== Hnrnpc Heterogeneous nuclear ribonucleoprotein C-like 1-like isoform 5 in Cricetulus griseus ==

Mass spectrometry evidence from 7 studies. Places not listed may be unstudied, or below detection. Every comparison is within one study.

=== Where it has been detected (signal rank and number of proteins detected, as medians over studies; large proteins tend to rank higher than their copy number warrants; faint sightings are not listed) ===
CHO-K1GS cells; no. 160 of 4700 (1 study)
CHO cells; no. 110 of 1100 (1 study)
CHO-K1 cells; no. 250 of 3000 (5 studies, 27 to 430)

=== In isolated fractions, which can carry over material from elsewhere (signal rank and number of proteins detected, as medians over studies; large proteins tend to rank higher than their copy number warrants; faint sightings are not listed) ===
CHO cells, culture medium; no. 340 of 1400 (1 study)

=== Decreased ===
day 7 vs day 3 of fed-batch cultivation [CHO-K1 cells from 2 L bioreactor fed-batch cultivations]: 2× (n=3)

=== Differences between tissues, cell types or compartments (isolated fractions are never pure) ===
small extracellular vesicles vs microvesicles, logarithmic phase [Cricetulus griseus CHO-K1 cells]: quantified only in MV log phase (n=2)
small extracellular vesicles vs microvesicles, late death phase [Cricetulus griseus CHO-K1 cells]: 7.5× lower (n=2)